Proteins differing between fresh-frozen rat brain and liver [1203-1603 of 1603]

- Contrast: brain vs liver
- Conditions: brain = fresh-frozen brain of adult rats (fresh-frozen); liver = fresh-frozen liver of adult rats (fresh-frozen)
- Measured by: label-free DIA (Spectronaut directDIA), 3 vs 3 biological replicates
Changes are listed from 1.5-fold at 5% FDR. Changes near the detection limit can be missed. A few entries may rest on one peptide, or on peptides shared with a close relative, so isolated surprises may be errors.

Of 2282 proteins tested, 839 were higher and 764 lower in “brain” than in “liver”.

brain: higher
gene	name	fold_change
Uqcrc2	Cytochrome b-c1 complex subunit 2, mitochondrial	2×
Sucla2	Succinate--CoA ligase [ADP-forming] subunit beta, mitochondrial	2×
Hnrnph3	Heterogeneous nuclear ribonucleoprotein H3	2×
Arpc3	Actin-related protein 2/3 complex subunit 3	2×
Tbcb	Tubulin-folding cofactor B	1.9×
Aldh5a1	Succinate-semialdehyde dehydrogenase, mitochondrial	1.9×
Opa1	Dynamin-like GTPase OPA1, mitochondrial	1.9×
Ndufa5	NADH dehydrogenase [ubiquinone] 1 alpha subcomplex subunit 5	1.9×
Samm50	Sorting and assembly machinery component 50 homolog	1.9×
Arpc2	Actin-related protein 2/3 complex subunit 2	1.9×
Ndufv3	NADH dehydrogenase [ubiquinone] flavoprotein 3, mitochondrial	1.9×
Mtpn	Myotrophin	1.9×
Vim	Vimentin	1.9×
Ola1	Obg-like ATPase 1	1.9×
Hspa4	Heat shock 70 kDa protein 4	1.9×
Tsn	Translin	1.9×
Gapdh	Glyceraldehyde-3-phosphate dehydrogenase	1.9×
Cstb	Cystatin-B	1.9×
Hnrnpa1	Heterogeneous nuclear ribonucleoprotein A1	1.9×
Slc25a5	ADP/ATP translocase 2	1.9×
Hnrnpd	Heterogeneous nuclear ribonucleoprotein D0	1.9×
Ndufv2	NADH dehydrogenase [ubiquinone] flavoprotein 2, mitochondrial	1.9×
Bpnt1	3'(2'),5'-bisphosphate nucleotidase 1	1.9×
Actr2	Actin-related protein 2	1.9×
Ndufb6	NADH dehydrogenase [ubiquinone] 1 beta subcomplex subunit 6	1.9×
Dync1i2	Cytoplasmic dynein 1 intermediate chain 2	1.9×
Gpd2	Glycerol-3-phosphate dehydrogenase, mitochondrial	1.9×
Ogdh	2-oxoglutarate dehydrogenase complex component E1	1.9×
Abhd6	Monoacylglycerol lipase ABHD6	1.9×
Tpd52l2	Tumor protein D54	1.9×
Uba1	Ubiquitin-like modifier-activating enzyme 1	1.9×
Ndufs5	NADH dehydrogenase [ubiquinone] iron-sulfur protein 5	1.9×
Actb	Actin, cytoplasmic 1	1.9×
Cops3	COP9 signalosome complex subunit 3	1.9×
Dbnl	Drebrin-like protein	1.9×
Hdac6	Protein deacetylase HDAC6	1.9×
Pcyox1	Prenylcysteine oxidase 1	1.9×
Ndufb1	NADH dehydrogenase [ubiquinone] 1 beta subcomplex subunit 1	1.9×
Elob	Elongin-B	1.9×
Pdcd6	Programmed cell death protein 6	1.9×
Mat2b	Methionine adenosyltransferase 2 subunit beta	1.8×
Smu1	WD40 repeat-containing protein SMU1	1.8×
Ran	GTP-binding nuclear protein Ran	1.8×
Hnrnpr	Heterogeneous nuclear ribonucleoprotein Q	1.8×
Plec	Plectin	1.8×
Pals2	Protein associated with LIN7 2, MAGUK p55 family member	1.8×
Ap1b1	AP complex subunit beta	1.8×
Ndrg2	Protein NDRG2	1.8×
Ndufb8		1.8×
Capzb	F-actin-capping protein subunit beta	1.8×
Ndufs2	NADH dehydrogenase [ubiquinone] iron-sulfur protein 2, mitochondrial	1.8×
Ndufa13	NADH dehydrogenase [ubiquinone] 1 alpha subcomplex subunit 13	1.8×
Ndufa4	Cytochrome c oxidase subunit NDUFA4	1.8×
Mon2	Protein MON2 homolog	1.8×
Actr10	Actin related protein 10	1.8×
Dcps	m7GpppX diphosphatase	1.8×
Pcbp2	Poly(rC) binding protein 2	1.8×
Ranbp1	RAN binding protein 1	1.8×
Sptb	Spectrin beta chain	1.8×
Map2k4	Dual specificity mitogen-activated protein kinase kinase 4	1.8×
Tmsb4x	Thymosin beta-4	1.8×
Ndufb4	NADH dehydrogenase [ubiquinone] 1 beta subcomplex subunit 4	1.8×
Gdi2	Rab GDP dissociation inhibitor beta	1.8×
Cttn	Src substrate cortactin	1.8×
Actr3	Actin-related protein 3	1.8×
Usp9x	ubiquitinyl hydrolase 1	1.8×
Uqcrc1	Cytochrome b-c1 complex subunit 1, mitochondrial	1.8×
Ube2m	Charged multivesicular body protein 2A	1.8×
Snx1	Sorting nexin-1	1.8×
Pebp1	Phosphatidylethanolamine-binding protein 1	1.8×
Glo1	Lactoylglutathione lyase	1.8×
Eif4h	Eukaryotic translation initiation factor 4H	1.7×
Ndufa7	NADH dehydrogenase [ubiquinone] 1 alpha subcomplex subunit 7	1.7×
Ddx6	Probable ATP-dependent RNA helicase DDX6	1.7×
Ndufb10	NADH dehydrogenase [ubiquinone] 1 beta subcomplex subunit 10	1.7×
Rab5b	small monomeric GTPase	1.7×
Sae1	SUMO-activating enzyme subunit 1	1.7×
Prpsap2	Phosphoribosyl pyrophosphate synthase-associated protein 2	1.7×
Rab1A	Ras-related protein Rab-1A	1.7×
Acta2	Actin, aortic smooth muscle	1.7×
Hspa8	Heat shock cognate 71 kDa protein	1.7×
Ubr4	E3 ubiquitin-protein ligase UBR4	1.7×
Ndufb11	NADH dehydrogenase [ubiquinone] 1 beta subcomplex subunit 11, mitochondrial	1.7×
Eno1	Alpha-enolase	1.7×
Ndufs4	NADH dehydrogenase [ubiquinone] iron-sulfur protein 4, mitochondrial	1.7×
Tomm40	Mitochondrial import receptor subunit TOM40 homolog	1.7×
Atp5mk	ATP synthase F(0) complex subunit k, mitochondrial	1.7×
Snx6	Sorting nexin	1.7×
Tomm22	Mitochondrial import receptor subunit TOM22 homolog	1.7×
Uqcrfs1	Cytochrome b-c1 complex subunit Rieske, mitochondrial	1.7×
Mt-co2	Cytochrome c oxidase subunit 2	1.7×
Ndufb7	NADH dehydrogenase [ubiquinone] 1 beta subcomplex subunit 7	1.7×
Psmf1	Proteasome inhibitor PI31 subunit	1.7×
Capza1	F-actin-capping protein subunit alpha-1	1.7×
Mgst3	Microsomal glutathione S-transferase 3	1.7×
Ndufa8	NADH dehydrogenase [ubiquinone] 1 alpha subcomplex subunit 8	1.7×
Csrp1	Cysteine and glycine-rich protein 1	1.7×
Cox7a2	Cytochrome c oxidase subunit 7A2, mitochondrial	1.7×
Plgrkt	Plasminogen receptor (KT)	1.7×
Fubp1	Far upstream element-binding protein 1	1.7×
Dhrs7	Dehydrogenase/reductase 7	1.7×
Atp5mf	ATP synthase F(0) complex subunit f, mitochondrial	1.7×
Prep	Prolyl endopeptidase	1.7×
Ndufb3	NADH dehydrogenase [ubiquinone] 1 beta subcomplex subunit 3	1.7×
Atp5mg	ATP synthase F(0) complex subunit g, mitochondrial	1.6×
Aip	AH receptor-interacting protein	1.6×
Dao	D-amino-acid oxidase	1.6×
Gphn	Gephyrin	1.6×
Cacybp	Calcyclin-binding protein	1.6×
Banf1	Barrier-to-autointegration factor	1.6×
Rap1b	Ras-related protein Rap-1b	1.6×
Rbmx	RNA-binding motif protein, X chromosome	1.6×
Sgta	Small glutamine-rich tetratricopeptide repeat-containing protein alpha	1.6×
Ndufa2	NADH dehydrogenase [ubiquinone] 1 alpha subcomplex subunit 2	1.6×
Ndufa12	NADH dehydrogenase [ubiquinone] 1 alpha subcomplex subunit 12	1.6×
Clk2		1.6×
Vps29	Vacuolar protein sorting-associated protein 29	1.6×
Cap1	Adenylyl cyclase-associated protein 1	1.6×
Anxa7	Annexin	1.6×
Snrpd1		1.6×
Rab7a	Ras-related protein Rab-7a	1.6×
Cops4	COP9 signalosome complex subunit 4	1.6×
Map4	Microtubule-associated protein	1.6×
Ahsa1	Activator of 90 kDa heat shock protein ATPase homolog 1	1.6×
Ube2d3	Ubiquitin-conjugating enzyme E2 D3	1.6×
Gps1	G protein pathway suppressor 1	1.6×
Fabp5	Fatty acid-binding protein 5	1.6×
Stip1	Stress-induced-phosphoprotein 1	1.6×
Prkar1a	cAMP-dependent protein kinase type I-alpha regulatory subunit	1.6×
Fxyd1	Phospholemman	1.6×
Tardbp	TAR DNA-binding protein 43	1.6×
Rbmxl1	RNA binding motif protein, X-linked-like-1	1.6×
Rab5c	small monomeric GTPase	1.6×
Pak2	Serine/threonine-protein kinase PAK 2	1.6×
Dnaja2	DnaJ homolog subfamily A member 2	1.6×
Vapb	Vesicle-associated membrane protein-associated protein B	1.6×
Cdc37	Hsp90 co-chaperone Cdc37	1.6×
Sugt1	Protein SGT1 homolog	1.6×
Ap1m1	AP-1 complex subunit mu-1	1.6×
Kpna6	Importin subunit alpha	1.6×
Immt	MICOS complex subunit MIC60	1.6×
Uqcrh	Cytochrome b-c1 complex subunit 6, mitochondrial	1.6×
Apex1	DNA repair nuclease/redox regulator APEX1	1.6×
Eif4g2	Eukaryotic translation initiation factor 4 gamma 2	1.5×
Pfas	Phosphoribosylformylglycinamidine synthase	1.5×
Pgk1	Phosphoglycerate kinase 1	1.5×
Uchl3	Ubiquitin carboxyl-terminal hydrolase isozyme L3	1.5×
Ctnnb1	Catenin beta-1	1.5×
Tpm2		1.5×
Cops7a	COP9 signalosome subunit 7A	1.5×
Kpnb1	Importin subunit beta-1	1.5×
Puf60	Poly(U)-binding-splicing factor PUF60	1.5×
Nutf2	Nuclear transport factor 2	1.5×
Mpc2	Mitochondrial pyruvate carrier 2	1.5×
Ehd3	EH domain-containing protein 3	1.5×
Hnrnpl	Heterogeneous nuclear ribonucleoprotein L	1.5×
Prkar2a	cAMP-dependent protein kinase type II-alpha regulatory subunit	1.5×
Ilf3	Interleukin enhancer-binding factor 3	1.5×
Hacd3	Very-long-chain (3R)-3-hydroxyacyl-CoA dehydratase	1.5×
Rab1b	Ras-related protein Rab-1B	1.5×

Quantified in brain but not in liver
gene_name	name	replicates_detected
Myef2	Myelin expression factor 2	3/3
Kif5c	Kinesin heavy chain isoform 5C	3/3
Cacna2d1	Calcium voltage-gated channel auxiliary subunit alpha2delta 1	3/3
Hnrnpk	Heterogeneous nuclear ribonucleoprotein K	3/3
Gria2	Glutamate receptor	3/3
Prmt1	Protein arginine N-methyltransferase 1	3/3
Ap3d1	AP-3 complex subunit delta-1	3/3
Dctn5		3/3
Gna11	Guanine nucleotide-binding protein subunit alpha-11	3/3
Nid1	Nidogen 1	3/3
Lgi3	Leucine-rich repeat LGI family, member 3	3/3
Cacnb4	Voltage-dependent L-type calcium channel subunit beta-4	3/3
Gnpda1	Glucosamine-6-phosphate isomerase	3/3
Atp8a1		3/3
Agpat4	1-acyl-sn-glycerol-3-phosphate acyltransferase delta	3/3
Prkca	Protein kinase C alpha type	3/3
Prkacb	cAMP-dependent protein kinase catalytic subunit beta	3/3
Stxbp5	Syntaxin-binding protein 5	3/3
Ppp2r2a	Serine/threonine-protein phosphatase 2A 55 kDa regulatory subunit B alpha isoform	3/3
Wdr37	WD repeat-containing protein 37	3/3
Alg2	Alpha-1,3/1,6-mannosyltransferase ALG2	3/3
Psd3	Pleckstrin and Sec7 domain containing 3	3/3
Ppp1r9b	Neurabin-2	3/3
Them4	Acyl-coenzyme A thioesterase THEM4	3/3
Twf2	Twinfilin actin-binding protein 2	3/3
Pip5k1c	1-phosphatidylinositol-4-phosphate 5-kinase	3/3
Rgs7	Regulator of G-protein signaling 7	3/3
Wbp2	WW domain binding protein 2	3/3
Mobp	Myelin-associated oligodendrocyte basic protein	3/3
Dmxl2	Dmx-like 2	3/3
App	Amyloid-beta precursor protein	3/3
Prph	Peripherin	3/3
Ggt7	Glutathione hydrolase 7	3/3
Hapln4	Hyaluronan and proteoglycan link protein 4	3/3
Ncs1	Neuronal calcium sensor 1	3/3
Ca4	Carbonic anhydrase 4	3/3
Actr1b	Actin related protein 1B	3/3
Scg5	Neuroendocrine protein 7B2	3/3
Cntn2	Contactin-2	3/3
Wdr13	WD repeat domain 13	3/3
Agap3	Arf-GAP with GTPase, ANK repeat and PH domain-containing protein 3	3/3
Vps45	Vacuolar protein sorting-associated protein 45	3/3
Padi2	Protein-arginine deiminase type-2	3/3
Cpe	Carboxypeptidase E	3/3
Plxna4	Plexin-A4	3/3
Selenom	Selenoprotein M	3/3
Pspc1	Paraspeckle component 1	3/3
Lancl2	LanC-like protein 2	3/3
Ctnnd2	Catenin delta 2	3/3
Ndrg1	Protein NDRG1	3/3
Mark3	MAP/microtubule affinity-regulating kinase 3	3/3
AC132020.1	28S ribosomal protein S36, mitochondrial	3/3
Rims1	Regulating synaptic membrane exocytosis 1	3/3
Syngr3	Synaptogyrin 3	3/3
Mapk8	Mitogen-activated protein kinase 8	3/3
Prnp	Major prion protein	3/3
Gdap1	Ganglioside-induced differentiation-associated protein 1	3/3
Caskin1	Caskin-1	3/3
Rogdi	Protein rogdi homolog	3/3
6430548M08Rikl	RIKEN cDNA 6430548M08 gene like	3/3
Vat1l	Vesicle amine transport 1-like	3/3
Arhgap26	Rho GTPase-activating protein 26	3/3
Kif3a	Kinesin-like protein	3/3
Dnajb1	DnaJ heat shock protein family (Hsp40) member B1	3/3
Nlgn3	Neuroligin-3	3/3
Rap1gap	Rap1 GTPase-activating protein	3/3
Ptbp2	Polypyrimidine tract-binding protein 2	3/3
Gsk3b	Glycogen synthase kinase-3 beta	3/3
Anln	Anillin	3/3
Sik3	Serine/threonine-protein kinase SIK3	3/3
Map6d1		3/3
Elavl3	ELAV-like protein	3/3
Btbd17	BTB domain containing 17	3/3
Madd	MAP kinase-activating death domain protein	3/3
Reep2	Receptor expression-enhancing protein	3/3
Sult4a1	Sulfotransferase 4A1	3/3

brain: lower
gene	protein	fold_change
Gclc	Glutamate--cysteine ligase catalytic subunit	2.3×
P20759	Ig gamma-1 chain C region	2.3×
Rpl27	Large ribosomal subunit protein eL27	2.3×
Ufl1	E3 UFM1-protein ligase 1	2.3×
Cast	Calpastatin	2.3×
Cyb5r3	NADH-cytochrome b5 reductase 3	2.3×
Tars1	threonine--tRNA ligase	2.3×
Spcs2	Signal peptidase complex subunit 2	2.3×
Rdh11	NADP-retinol dehydrogenase	2.3×
Mecr	Enoyl-[acyl-carrier-protein] reductase, mitochondrial	2.2×
Rpl10l		2.2×
Gstm4	Glutathione S-transferase Mu 4	2.2×
Rpl22	Large ribosomal subunit protein eL22	2.2×
Rpl3	Large ribosomal subunit protein uL3	2.2×
Rpl7a	Large ribosomal subunit protein eL8	2.2×
Spr	Sepiapterin reductase	2.2×
Bcap31	B-cell receptor-associated protein	2.2×
Atl3	Atlastin GTPase 3	2.2×
Pycr3		2.2×
Hint2	Histidine triad nucleotide binding protein 2	2.2×
Ak4	Adenylate kinase 4, mitochondrial	2.2×
Cd2ap	CD2-associated protein	2.2×
Rpl8	Large ribosomal subunit protein uL2	2.2×
Apool		2.2×
Rps18	Small ribosomal subunit protein uS13	2.2×
Sec14l2	SEC14-like lipid binding 2	2.2×
Calu	Calumenin	2.2×
Crp	C-reactive protein	2.1×
Tmed2	Transmembrane emp24 domain-containing protein 2	2.1×
Esd	S-formylglutathione hydrolase	2.1×
Rps11	Small ribosomal subunit protein uS17	2.1×
Nipsnap3a	Nipsnap homolog 3A (C. elegans)	2.1×
Ccdc51	Mitochondrial potassium channel	2.1×
Rpl37a	Large ribosomal subunit protein eL43	2.1×
Hmgn5	High mobility group nucleosome-binding domain-containing protein 5	2.1×
Mvp	Major vault protein	2.1×
Rplp0	Large ribosomal subunit protein uL10	2.1×
Ufm1	Ubiquitin-fold modifier 1	2.1×
Ephx2	Bifunctional epoxide hydrolase 2	2.1×
Hebp1	Heme-binding protein 1	2.1×
Pgd	6-phosphogluconate dehydrogenase, decarboxylating	2.1×
Dnajb11	DnaJ homolog subfamily B member 11	2.1×
Acy1a	Aminoacylase-1A	2.1×
Rpl7	Large ribosomal subunit protein uL30	2.1×
Tkt	Transketolase	2.1×
Rplp1	Large ribosomal subunit protein P1	2.1×
Cryz	Quinone oxidoreductase	2.1×
Hspd1	60 kDa heat shock protein, mitochondrial	2.1×
Ppa1		2.1×
Fth1		2.1×
Rps4x	Small ribosomal subunit protein eS4	2×
Rpl22l1		2×
Cnpy2	Canopy FGF signaling regulator 2	2×
Nampt	Nicotinamide phosphoribosyltransferase	2×
Rps3	Small ribosomal subunit protein uS3	2×
Ddrgk1	DDRGK domain-containing protein 1	2×
Hyou1	Hypoxia up-regulated protein 1	2×
Dbi	Acyl-CoA-binding protein	2×
Ide	Insulin-degrading enzyme	2×
Pdxdc1	Pyridoxal-dependent decarboxylase domain-containing protein 1	2×
Eef1a1	Elongation factor 1-alpha 1	2×
Mlec	Malectin	2×
Eef2	Elongation factor 2	2×
Tbca	Tubulin-specific chaperone A	2×
Gpt	Alanine aminotransferase 1	2×
Rpl35a	Large ribosomal subunit protein eL33	2×
Myo1b	Unconventional myosin-Ib	2×
Mtdh	Protein LYRIC	1.9×
Rps16	Small ribosomal subunit protein uS9	1.9×
Fam136a	Protein FAM136A	1.9×
Rpl15	Large ribosomal subunit protein eL15	1.9×
Rack1	Small ribosomal subunit protein RACK1	1.9×
Rps26l4	40S ribosomal protein S26	1.9×
Coq7	NADPH-dependent 3-demethoxyubiquinone 3-hydroxylase, mitochondrial	1.9×
Rps10	Small ribosomal subunit protein eS10	1.9×
Mavs	Mitochondrial antiviral-signaling protein	1.9×
Nipsnap1	Nipsnap homolog 1	1.9×
Eif4a1	RNA helicase	1.9×
Lypla1	Acyl-protein thioesterase 1	1.9×
Cmc1	C-x(9)-C motif containing 1	1.9×
Crip2	Cysteine-rich protein 2	1.9×
Nln	Neurolysin, mitochondrial	1.9×
Rpl10-ps14	Ribosomal protein L10, pseudogene 14	1.9×
Acsl4	Long-chain-fatty-acid--CoA ligase 4	1.9×
Ppa2		1.9×
AABR07016623.1	Large ribosomal subunit protein eL28	1.9×
Iah1	Isoamyl acetate-hydrolyzing esterase 1 homolog	1.9×
Hbb	Hemoglobin subunit beta-1	1.9×
Copg1	Coatomer subunit gamma-1	1.9×
Hibch	3-hydroxyisobutyryl-CoA hydrolase, mitochondrial	1.9×
Eprs1	Bifunctional glutamate/proline--tRNA ligase	1.9×
Fbl	rRNA 2'-O-methyltransferase fibrillarin	1.8×
Tln1	Talin 1	1.8×
Cp	Ceruloplasmin	1.8×
Mvk	Mevalonate kinase	1.8×
Rpl9	Large ribosomal subunit protein uL6	1.8×
Tecr	Very-long-chain enoyl-CoA reductase	1.8×
Apoe	Apolipoprotein E	1.8×
Rpl30	Large ribosomal subunit protein eL30	1.8×
Pgm1		1.8×
Gmppa	Mannose-1-phosphate guanylyltransferase regulatory subunit alpha	1.8×
Pcyt2	Ethanolamine-phosphate cytidylyltransferase	1.8×
Tagln2	Transgelin-2	1.8×
Rps23	Small ribosomal subunit protein uS12	1.7×
Hspa9	Stress-70 protein, mitochondrial	1.7×
Rpsa	Small ribosomal subunit protein uS2	1.7×
Btf3	Transcription factor BTF3	1.7×
Timm13	Mitochondrial import inner membrane translocase subunit Tim13	1.7×
Pon2	Serum paraoxonase/arylesterase 2	1.7×
Ccs	Copper chaperone for superoxide dismutase	1.7×
Txn	Thioredoxin	1.7×
Kdsr	3-ketodihydrosphingosine reductase	1.7×
Gorasp2	Golgi reassembly stacking protein 2	1.7×
Pnpo	Pyridoxine-5'-phosphate oxidase	1.7×
Sec31a	Protein transport protein Sec31A	1.7×
Lamp2	Lysosome-associated membrane glycoprotein 2	1.7×
Flii	FLII, actin remodeling protein	1.7×
Mt-nd5	NADH-ubiquinone oxidoreductase chain 5	1.7×
Scpep1	Retinoid-inducible serine carboxypeptidase	1.6×
Adh5	Alcohol dehydrogenase class-3	1.6×
Phb1	Prohibitin 1	1.6×
Serbp1	SERPINE1 mRNA-binding protein 1	1.6×
Mtarc2	Mitochondrial amidoxime reducing component 2	1.6×
Prodh	Proline dehydrogenase	1.6×
Clybl	Citramalyl-CoA lyase, mitochondrial	1.6×
Edf1	Endothelial differentiation-related factor 1	1.6×
Pycr3	Pyrroline-5-carboxylate reductase 3	1.6×
Acsf2	Medium-chain acyl-CoA ligase ACSF2, mitochondrial	1.6×
Eif4g1	Eukaryotic translation initiation factor 4 gamma 1	1.6×
Rps9	Small ribosomal subunit protein uS4	1.6×
Ctnnd1	Catenin delta 1	1.6×
Fam120a	Family with sequence similarity 120 member A	1.6×
Pam16	Presequence translocase associated motor 16	1.6×
Actn4	Alpha-actinin-4	1.6×
Cars1	Cysteine--tRNA ligase, cytoplasmic	1.6×
Rps26	Small ribosomal subunit protein eS26	1.6×
Acly	ATP-citrate synthase	1.6×
Arcn1	Coatomer subunit delta	1.6×
Txnrd1	Thioredoxin reductase 1, cytoplasmic	1.6×
Prkcsh	Glucosidase 2 subunit beta	1.6×
Rpl34	Large ribosomal subunit protein eL34	1.6×
Emc7	Endoplasmic reticulum membrane protein complex subunit 7	1.6×
Timm8a	Mitochondrial import inner membrane translocase subunit Tim8 A	1.6×
Cdv3	Protein CDV3 homolog	1.6×
Idh2	Isocitrate dehydrogenase [NADP], mitochondrial	1.6×
Txn2	Thioredoxin, mitochondrial	1.6×
Rps15a	Small ribosomal subunit protein uS8	1.6×
Stat1	Signal transducer and activator of transcription 1	1.6×
Pabpc1	Polyadenylate-binding protein 1	1.6×
Cnbp	CCHC-type zinc finger nucleic acid binding protein	1.6×
Myl6	Myosin light polypeptide 6	1.5×
Pls1	Plastin 1	1.5×
Fh	Fumarate hydratase, mitochondrial	1.5×
Sec23a	Protein transport protein SEC23	1.5×
Dnaja1	DnaJ homolog subfamily A member 1	1.5×
Hnrnpf	Heterogeneous nuclear ribonucleoprotein F	1.5×
Mlycd	Malonyl-CoA decarboxylase, mitochondrial	1.5×
Eif6	Eukaryotic translation initiation factor 6	1.5×
Eef1b2	Elongation factor 1-beta	1.5×
Copb1	Coatomer subunit beta	1.5×
Agl	Glycogen debranching enzyme	1.5×
Nherf1	Na(+)/H(+) exchange regulatory cofactor NHE-RF1	1.5×
Urod	Uroporphyrinogen decarboxylase	1.5×
Uso1	General vesicular transport factor p115	1.5×
Trap1	Heat shock protein 75 kDa, mitochondrial	1.5×